== C48B4.6 (Uncharacterized protein C48B4.6) in Caenorhabditis elegans [P34360] ==

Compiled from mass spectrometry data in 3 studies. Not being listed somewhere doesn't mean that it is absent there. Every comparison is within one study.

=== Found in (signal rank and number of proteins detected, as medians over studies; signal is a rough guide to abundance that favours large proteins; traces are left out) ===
* young adult [rank 3400 of 5400 (1 study)]

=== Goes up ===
* whole adult Caenorhabditis elegans worms fed E. coli HT115 | tif-1A RNAi vs control RNAi at adult day 12 | quantified only in tif-1A day 12 (n=5)

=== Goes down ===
* whole adult Caenorhabditis elegans worms fed E. coli HT115 | adult day 12 vs adult day 2, both control RNAi | quantified only in control day 2 (n=5)

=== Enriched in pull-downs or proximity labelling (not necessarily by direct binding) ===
* streptavidin pull-downs of biotinylated proteins from whole L4/young adult Caenorhabditis elegans MP3 strain | SUTU-7::TurboID pull-down vs SEC-61.B TurboID control | 3.5-fold (n=3)
* streptavidin pull-downs of biotinylated proteins from whole L4/young adult Caenorhabditis elegans MP3 strain | SUTU-7::TurboID pull-down in maco-1 mutant vs SEC-61.B TurboID control | 3.1-fold (n=3)